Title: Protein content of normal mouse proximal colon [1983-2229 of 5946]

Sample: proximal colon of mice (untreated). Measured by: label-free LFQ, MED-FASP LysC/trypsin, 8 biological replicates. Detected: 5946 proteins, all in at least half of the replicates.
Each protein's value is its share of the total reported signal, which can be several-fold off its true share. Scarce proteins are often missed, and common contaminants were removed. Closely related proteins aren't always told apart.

rank,gene name,protein id,name,share (ppm),seen in
1983,Dlg1,Q811D0,Disks large homolog 1,62,8/8
1984,Tbl2,Q9R099,Transducin beta-like protein 2,62,8/8
1985,Acad10,Q8K370,Acyl-CoA dehydrogenase family member 10,62,8/8
1986,Kpna3,O35344,Importin subunit alpha-4,62,8/8
1987,Golph3,Q9CRA5,Golgi phosphoprotein 3,62,8/8
1988,Son,Q9QX47,Protein SON,62,8/8
1989,Chmp1b1,Q99LU0,Charged multivesicular body protein 1B1,62,8/8
1990,Galnt5,Q8C102,Polypeptide N-acetylgalactosaminyltransferase 5,62,8/8
1991,Cnpy2,Q9QXT0,Protein canopy homolog 2,62,8/8
1992,Mms19,Q9D071,MMS19 nucleotide excision repair protein homolog,62,8/8
1993,Pgrmc2,Q80UU9,Membrane-associated progesterone receptor component 2,62,8/8
1994,Pmpcb,Q9CXT8,Mitochondrial-processing peptidase subunit beta,62,8/8
1995,Chtop,Q9CY57,Chromatin target of PRMT1 protein,62,8/8
1996,Sec61g,P60060,Protein transport protein Sec61 subunit gamma,62,8/8
1997,Cars1,Q9ER72,"Cysteine--tRNA ligase, cytoplasmic",62,8/8
1998,Atg7,Q9D906,Ubiquitin-like modifier-activating enzyme ATG7,62,8/8
1999,Fxr1,Q61584,RNA-binding protein FXR1,61,8/8
2000,Eci2,Q9WUR2,Enoyl-CoA delta isomerase 2,61,8/8
2001,Selenoo,Q9DBC0,"Protein adenylyltransferase SelO, mitochondrial",61,8/8
2002,Acadsb,Q9DBL1,"Short/branched chain specific acyl-CoA dehydrogenase, mitochondrial",61,8/8
2003,Akap8,Q9DBR0,A-kinase anchor protein 8,61,8/8
2004,Ufc1,Q9CR09,Ubiquitin-fold modifier-conjugating enzyme 1,61,8/8
2005,Scpep1,Q920A5,Retinoid-inducible serine carboxypeptidase,61,8/8
2006,Mpdu1,Q9R0Q9,Mannose-P-dolichol utilization defect 1 protein,61,8/8
2007,Hsdl2,Q2TPA8,Hydroxysteroid dehydrogenase-like protein 2,61,8/8
2008,Dnajc8,Q6NZB0,DnaJ homolog subfamily C member 8,61,8/8
2009,Fubp3,A2AJ72,Far upstream element (FUSE) binding protein 3,61,8/8
2010,Armc10,Q9D0L7,Armadillo repeat-containing protein 10,61,8/8
2011,Fbln5,Q9WVH9,Fibulin-5,61,8/8
2012,Rap1gds1,E9Q912,Rap1 GTPase-GDP dissociation stimulator 1,61,8/8
2013,Mtm1,Q9Z2C5,Myotubularin,61,8/8
2014,Mrpl15,Q9CPR5,Large ribosomal subunit protein uL15m,61,8/8
2015,Eif3j1/Eif3j2,Q3UGC7,Eukaryotic translation initiation factor 3 subunit J-A,61,8/8
2016,Inpp1,P49442,Inositol polyphosphate 1-phosphatase,61,8/8
2017,Mrpl37,Q921S7,Large ribosomal subunit protein mL37,60,8/8
2018,Rcn2,Q8BP92,Reticulocalbin-2,60,8/8
2019,Ppm1g,Q61074,Protein phosphatase 1G,60,8/8
2020,Ptcd3,Q14C51,Small ribosomal subunit protein mS39,60,8/8
2021,Ces1c,P23953,Carboxylesterase 1C,60,8/8
2022,Paics,Q9DCL9,Bifunctional phosphoribosylaminoimidazole carboxylase/phosphoribosylaminoimidazole succinocarboxamide synthetase,60,8/8
2023,Mapk14,P47811,Mitogen-activated protein kinase 14,60,8/8
2024,Casp3,P70677,Caspase-3,60,8/8
2025,Luc7l2,Q7TNC4,Putative RNA-binding protein Luc7-like 2,60,8/8
2026,Col14a1,Q80X19,Collagen alpha-1(XIV) chain,60,8/8
2027,Gstz1,Q9WVL0,Maleylacetoacetate isomerase,60,8/8
2028,Pml,Q60953,Protein PML,60,8/8
2029,Ddc,O88533,Aromatic-L-amino-acid decarboxylase,60,8/8
2030,Gng5,Q80SZ7,Guanine nucleotide-binding protein G(I)/G(S)/G(O) subunit gamma-5,60,8/8
2031,Snx9,Q91VH2,Sorting nexin-9,60,8/8
2032,Macroh2a2,Q8CCK0,Core histone macro-H2A.2,60,8/8
2033,Macrod1,Q922B1,ADP-ribose glycohydrolase MACROD1,60,8/8
2034,Tmx1,Q8VBT0,Thioredoxin-related transmembrane protein 1,60,8/8
2035,Syap1,Q9D5V6,Synapse-associated protein 1,60,8/8
2036,Lims1,Q99JW4,LIM and senescent cell antigen-like-containing domain protein 1,60,8/8
2037,Cpox,P36552,"Oxygen-dependent coproporphyrinogen-III oxidase, mitochondrial",60,8/8
2038,Amdhd2,Q8JZV7,N-acetylglucosamine-6-phosphate deacetylase,60,8/8
2039,Nptn,P97300,Neuroplastin,59,8/8
2040,Armt1,A6H630,Damage-control phosphatase ARMT1,59,8/8
2041,Atox1,O08997,Copper transport protein ATOX1,59,8/8
2042,Dctn3,Q9Z0Y1,Dynactin subunit 3,59,8/8
2043,Septin8,Q8CHH9,Septin-8,59,8/8
2044,Nucb2,P81117,Nucleobindin-2,59,8/8
2045,Urod,P70697,Uroporphyrinogen decarboxylase,59,8/8
2046,Cygb,Q9CX80,Cytoglobin,59,8/8
2047,Dpm1,O70152,Dolichol-phosphate mannosyltransferase subunit 1,59,8/8
2048,Ca8,P28651,Carbonic anhydrase-related protein,59,8/8
2049,Lrrc1,Q80VQ1,Leucine-rich repeat-containing protein 1,59,8/8
2050,Mlycd,Q99J39,"Malonyl-CoA decarboxylase, mitochondrial",59,8/8
2051,Ago2,Q8CJG0,Protein argonaute-2,59,8/8
2052,Ube2m,P61082,NEDD8-conjugating enzyme Ubc12,59,8/8
2053,Ythdf3,Q8BYK6,YTH domain-containing family protein 3,59,8/8
2054,Guca2a,P33680,Guanylin,59,8/8
2055,Map1s,Q8C052,Microtubule-associated protein 1S,59,8/8
2056,Fgg,Q8VCM7,Fibrinogen gamma chain,59,8/8
2057,Shtn1,Q8K2Q9,Shootin-1,58,8/8
2058,Flad1,Q8R123,FAD synthase,58,8/8
2059,Ptk7,Q8BKG3,Inactive tyrosine-protein kinase 7,58,8/8
2060,Prpf40a,Q9R1C7,Pre-mRNA-processing factor 40 homolog A,58,8/8
2061,Bphl,Q8R164,Serine hydrolase BPHL,58,8/8
2062,Grb2,Q60631,Growth factor receptor-bound protein 2,58,8/8
2063,Gbp2,Q9Z0E6,Guanylate-binding protein 2,58,8/8
2064,Atp6v1h,Q8BVE3,V-type proton ATPase subunit H,58,8/8
2065,Snrnp40,Q6PE01,U5 small nuclear ribonucleoprotein 40 kDa protein,58,8/8
2066,Prkaa2,Q8BRK8,5'-AMP-activated protein kinase catalytic subunit alpha-2,58,8/8
2067,Myo1e,E9Q634,Unconventional myosin-Ie,58,8/8
2068,Abr,Q5SSL4,Active breakpoint cluster region-related protein,58,8/8
2069,Ptgr2,Q8VDQ1,Prostaglandin reductase 2,58,8/8
2070,Decr2,Q9WV68,"Peroxisomal 2,4-dienoyl-CoA reductase [(3E)-enoyl-CoA-producing]",58,8/8
2071,Abcb8,Q9CXJ4,Mitochondrial potassium channel ATP-binding subunit,58,8/8
2072,Snx12,O70493,Sorting nexin-12,58,8/8
2073,Ampd3,O08739,AMP deaminase 3,58,8/8
2074,Ppp1r7,Q3UM45,Protein phosphatase 1 regulatory subunit 7,58,8/8
2075,P2rx4,Q9JJX6,P2X purinoceptor 4,57,8/8
2076,Thy1,P01831,Thy-1 membrane glycoprotein,57,8/8
2077,Bax,Q07813,Apoptosis regulator BAX,57,8/8
2078,Pef1,Q8BFY6,Peflin,57,8/8
2079,Yipf3,Q3UDR8,Protein YIPF3,57,8/8
2080,Memo1,Q91VH6,Protein MEMO1,57,8/8
2081,Myl9,Q9CQ19,Myosin regulatory light polypeptide 9,57,8/8
2082,L1cam,P11627,Neural cell adhesion molecule L1,57,8/8
2083,Psmb9,P28076,Proteasome subunit beta type-9,57,8/8
2084,Sptlc1,O35704,Serine palmitoyltransferase 1,57,8/8
2085,Stat1,P42225,Signal transducer and activator of transcription 1,57,8/8
2086,Atp6v1f,Q9D1K2,V-type proton ATPase subunit F,57,8/8
2087,Rad23a,Q8CAP3,UV excision repair protein RAD23,57,8/8
2088,Carmil1,Q6EDY6,F-actin-uncapping protein LRRC16A,57,8/8
2089,Dnajc7,Q9QYI3,DnaJ homolog subfamily C member 7,57,8/8
2090,Cyp4f40,G3UW81,"Cytochrome P450, family 4, subfamily f, polypeptide 40",57,8/8
2091,Tmem109,Q3UBX0,Voltage-gated monoatomic cation channel TMEM109,56,8/8
2092,Lnpk,Q7TQ95,Endoplasmic reticulum junction formation protein lunapark,56,8/8
2093,Fbll1,Q80WS3,RNA 2'-O-methyltransferase FBLL1,56,8/8
2094,Abhd16a,Q9Z1Q2,Phosphatidylserine lipase ABHD16A,56,8/8
2095,Tha1,Q6XPS7,L-threonine aldolase,56,8/8
2096,Gnas,P63094,Guanine nucleotide-binding protein G(s) subunit alpha isoforms short,56,8/8
2097,Farp2,Q91VS8,"FERM, ARHGEF and pleckstrin domain-containing protein 2",56,8/8
2098,Hpgd,Q8VCC1,15-hydroxyprostaglandin dehydrogenase [NAD(+)],56,8/8
2099,Ap3m1,Q9JKC8,AP-3 complex subunit mu-1,56,8/8
2100,Col5a1,O88207,Collagen alpha-1(V) chain,56,8/8
2101,Pdlim4,P70271,PDZ and LIM domain protein 4,56,8/8
2102,Dock7,Q8R1A4,Dedicator of cytokinesis protein 7,56,8/8
2103,Sart3,Q9JLI8,"Spliceosome associated factor 3, U4/U6 recycling protein",56,8/8
2104,Prss30,Q9QYZ9,Serine protease 30,56,8/8
2105,Acsf3,Q3URE1,"Malonate--CoA ligase ACSF3, mitochondrial",56,8/8
2106,Coq6,Q8R1S0,"Ubiquinone biosynthesis monooxygenase COQ6, mitochondrial",55,8/8
2107,Pmpca,Q9DC61,Mitochondrial-processing peptidase subunit alpha,55,8/8
2108,Nucks1,Q80XU3,Nuclear ubiquitous casein and cyclin-dependent kinase substrate 1,55,8/8
2109,Rab27b,Q99P58,Ras-related protein Rab-27B,55,8/8
2110,Snu13,Q9D0T1,NHP2-like protein 1,55,8/8
2111,Acot11,Q8VHQ9,Acyl-coenzyme A thioesterase 11,55,8/8
2112,Usp4,P35123,Ubiquitin carboxyl-terminal hydrolase 4,55,8/8
2113,Prkca,Q4VA93,Protein kinase C,55,8/8
2114,Mrpl9,Q99N94,Large ribosomal subunit protein bL9m,55,8/8
2115,Slc25a22,Q9D6M3,Mitochondrial glutamate carrier 1,55,8/8
2116,Mrps6,P58064,Small ribosomal subunit protein bS6m,55,8/8
2117,Mrps9,Q9D7N3,Small ribosomal subunit protein uS9m,55,8/8
2118,Psip1,Q99JF8,PC4 and SFRS1-interacting protein,55,8/8
2119,Clmn,Q8C5W0,Calmin,55,8/8
2120,Gpx4,O70325,Phospholipid hydroperoxide glutathione peroxidase GPX4,55,8/8
2121,Zc3hav1,Q3UPF5,Zinc finger CCCH-type antiviral protein 1,55,8/8
2122,Lamp2,P17047,Lysosome-associated membrane glycoprotein 2,55,8/8
2123,Parp14,Q2EMV9,Protein mono-ADP-ribosyltransferase PARP14,55,8/8
2124,Pigt,Q8BXQ2,GPI-anchor transamidase component PIGT,55,8/8
2125,Rsl1d1,Q8BVY0,Ribosomal L1 domain-containing protein 1,54,8/8
2126,Cul2,Q9D4H8,Cullin-2,54,8/8
2127,Nit2,Q9JHW2,Omega-amidase NIT2,54,8/8
2128,Rab21,P35282,Ras-related protein Rab-21,54,8/8
2129,Sap18,O55128,Histone deacetylase complex subunit SAP18,54,8/8
2130,Man2c1,Q91W89,Alpha-mannosidase 2C1,54,8/8
2131,Wbp11,Q923D5,WW domain-binding protein 11,54,8/8
2132,Fam114a1,Q9D281,Protein Noxp20,54,8/8
2133,Usp24,B1AY13,Ubiquitin carboxyl-terminal hydrolase 24,54,8/8
2134,Mrpl38,Q8K2M0,Large ribosomal subunit protein mL38,54,8/8
2135,Slc44a4,Q91VA1,Choline transporter-like protein 4,54,8/8
2136,Hnrnpdl,Q9Z130,Heterogeneous nuclear ribonucleoprotein D-like,54,8/8
2137,Tmem167a,Q9CR64,Protein kish-A,54,7/8
2138,B2m,P01887,Beta-2-microglobulin,54,8/8
2139,Aadac,Q99PG0,Arylacetamide deacetylase,54,8/8
2140,Pafah2,Q8VDG7,"Platelet-activating factor acetylhydrolase 2, cytoplasmic",54,8/8
2141,Mrps16,Q9CPX7,Small ribosomal subunit protein bS16m,54,8/8
2142,Atl2,Q6PA06,Atlastin-2,54,8/8
2143,Adrm1,Q9JKV1,Proteasomal ubiquitin receptor ADRM1,54,8/8
2144,Mcam,Q8R2Y2,Cell surface glycoprotein MUC18,54,8/8
2145,Strn,O55106,Striatin,54,8/8
2146,Snx4,Q91YJ2,Sorting nexin-4,54,8/8
2147,Clip1,Q922J3,CAP-Gly domain-containing linker protein 1,54,8/8
2148,Fryl,F8VQ05,FRY like transcription coactivator,54,8/8
2149,Cask,O70589,Peripheral plasma membrane protein CASK,54,8/8
2150,Rab25,Q9WTL2,Ras-related protein Rab-25,54,8/8
2151,Dop1b,Q3UHQ6,Protein DOP1B,53,8/8
2152,Sorbs2,Q3UTJ2,Sorbin and SH3 domain-containing protein 2,53,8/8
2153,Smarcd2,Q99JR8,SWI/SNF-related matrix-associated actin-dependent regulator of chromatin subfamily D member 2,53,8/8
2154,Rab5b,P61021,Ras-related protein Rab-5B,53,8/8
2155,Kpna2,P52293,Importin subunit alpha-1,53,8/8
2156,Slc51a,Q8R000,Organic solute transporter subunit alpha,53,8/8
2157,Mia2,H3BK44,MIA SH3 domain ER export factor 2,53,8/8
2158,Sepsecs,Q6P6M7,O-phosphoseryl-tRNA(Sec) selenium transferase,53,8/8
2159,Prrc2a,Q7TSC1,Protein PRRC2A,53,8/8
2160,Apoa4,P06728,Apolipoprotein A-IV,53,8/8
2161,Smpd3,Q9JJY3,Sphingomyelin phosphodiesterase 3,53,8/8
2162,Actr10,Q9QZB7,Actin-related protein 10,53,8/8
2163,Fech,P22315,"Ferrochelatase, mitochondrial",53,8/8
2164,Glul,P15105,Glutamine synthetase,53,8/8
2165,Acy3,Q91XE4,N-acyl-aromatic-L-amino acid amidohydrolase (carboxylate-forming),53,8/8
2166,Dmd,P11531,Dystrophin,53,8/8
2167,Ppt1,O88531,Palmitoyl-protein thioesterase 1,53,8/8
2168,Gltp,Q9JL62,Glycolipid transfer protein,53,8/8
2169,Arpc5l,Q9D898,Actin-related protein 2/3 complex subunit 5-like protein,53,8/8
2170,Tcaf2,Q921K8,TRPM8 channel-associated factor 2,53,8/8
2171,Prss32,E9Q409,Serine protease 32,52,8/8
2172,Smarce1,O54941,SWI/SNF-related matrix-associated actin-dependent regulator of chromatin subfamily E member 1,52,8/8
2173,Actg2,P63268,"Actin, gamma-enteric smooth muscle",52,8/8
2174,Srm,Q64674,Spermidine synthase,52,8/8
2175,Msra,Q9D6Y7,Mitochondrial peptide methionine sulfoxide reductase,52,8/8
2176,Nup107,Q8BH74,Nuclear pore complex protein Nup107,52,8/8
2177,Iba57,Q8CAK1,"Iron-sulfur cluster assembly factor IBA57, mitochondrial",52,8/8
2178,Pld1,Q9Z280,Phospholipase D1,52,8/8
2179,Rbm27,Q5SFM8,RNA-binding protein 27,52,8/8
2180,Nhlrc2,Q8BZW8,NHL repeat-containing protein 2,52,8/8
2181,Cbr2,P08074,Carbonyl reductase [NADPH] 2,52,8/8
2182,Micu2,Q8CD10,"Calcium uptake protein 2, mitochondrial",52,8/8
2183,Oas1a,P11928,2'-5'-oligoadenylate synthase 1A,52,8/8
2184,Dennd4c,A6H8H2,DENN domain-containing protein 4C,52,8/8
2185,Sar1b,Q9CQC9,Small COPII coat GTPase SAR1B,52,8/8
2186,Ddx42,Q810A7,ATP-dependent RNA helicase DDX42,52,8/8
2187,Ahnak2,E9PYB0,,52,8/8
2188,Dnajc11,Q5U458,DnaJ homolog subfamily C member 11,52,8/8
2189,Capn5,O08688,Calpain-5,52,8/8
2190,Naa25,Q8BWZ3,"N-alpha-acetyltransferase 25, NatB auxiliary subunit",52,8/8
2191,Snrpe,P62305,Small nuclear ribonucleoprotein E,52,8/8
2192,S100a1,P56565,Protein S100-A1,52,8/8
2193,Ndrg3,Q9QYF9,Protein NDRG3,52,8/8
2194,Vac14,Q80WQ2,Protein VAC14 homolog,52,8/8
2195,Rars2,Q3U186,"Probable arginine--tRNA ligase, mitochondrial",52,8/8
2196,Nqo2,Q9JI75,Ribosyldihydronicotinamide dehydrogenase [quinone],52,8/8
2197,Vta1,Q9CR26,Vacuolar protein sorting-associated protein VTA1 homolog,52,8/8
2198,Osgep,Q8BWU5,tRNA N6-adenosine threonylcarbamoyltransferase,52,8/8
2199,Cgref1,Q8R1U2,Cell growth regulator with EF hand domain protein 1,51,8/8
2200,Mrpl22,Q8BU88,Large ribosomal subunit protein uL22m,51,8/8
2201,Mgst1,Q91VS7,Microsomal glutathione S-transferase 1,51,8/8
2202,Slirp,Q9D8T7,"SRA stem-loop-interacting RNA-binding protein, mitochondrial",51,8/8
2203,Ints1,Q6P4S8,Integrator complex subunit 1,51,8/8
2204,Mrpl43,Q99N89,Large ribosomal subunit protein mL43,51,8/8
2205,Pitpnb,P53811,Phosphatidylinositol transfer protein beta isoform,51,8/8
2206,Pcbd1,P61458,Pterin-4-alpha-carbinolamine dehydratase,51,8/8
2207,Eif2b5,Q8CHW4,Translation initiation factor eIF2B subunit epsilon,51,8/8
2208,Gnl1,P36916,Guanine nucleotide-binding protein-like 1,51,8/8
2209,Nagk,Q9QZ08,N-acetyl-D-glucosamine kinase,51,8/8
2210,Dpm3,Q9D1Q4,Dolichol-phosphate mannosyltransferase subunit 3,51,8/8
2211,Nap1l1,P28656,Nucleosome assembly protein 1-like 1,51,8/8
2212,Nrdc,Q8BHG1,Nardilysin,51,8/8
2213,Ddrgk1,Q80WW9,DDRGK domain-containing protein 1,51,8/8
2214,Dus3l,Q91XI1,tRNA-dihydrouridine(47) synthase [NAD(P)(+)]-like,51,8/8
2215,Wipf2,Q6PEV3,WAS/WASL-interacting protein family member 2,51,8/8
2216,Capn13,Q3UW68,Calpain-13,50,8/8
2217,Znf207,Q9JMD0,BUB3-interacting and GLEBS motif-containing protein ZNF207,50,8/8
2218,Hacd3,Q8K2C9,Very-long-chain (3R)-3-hydroxyacyl-CoA dehydratase 3,50,8/8
2219,Cops7a,Q9CZ04,COP9 signalosome complex subunit 7a,50,8/8
2220,Abcb7,Q61102,"Iron-sulfur clusters transporter ABCB7, mitochondrial",50,8/8
2221,Ddx23,D3Z0M9,Probable ATP-dependent RNA helicase DDX23,50,8/8
2222,Scyl1,Q9EQC5,N-terminal kinase-like protein,50,8/8
2223,Stxbp2,Q64324,Syntaxin-binding protein 2,50,8/8
2224,Trappc3,O55013,Trafficking protein particle complex subunit 3,50,8/8
2225,Gaa,P70699,Lysosomal alpha-glucosidase,50,8/8
2226,Nln,Q91YP2,"Neurolysin, mitochondrial",50,8/8
2227,Nploc4,P60670,Nuclear protein localization protein 4 homolog,50,8/8
2228,Tmed5,Q9CXE7,Transmembrane emp24 domain-containing protein 5,50,8/8
2229,Napg,Q9CWZ7,Gamma-soluble NSF attachment protein,50,8/8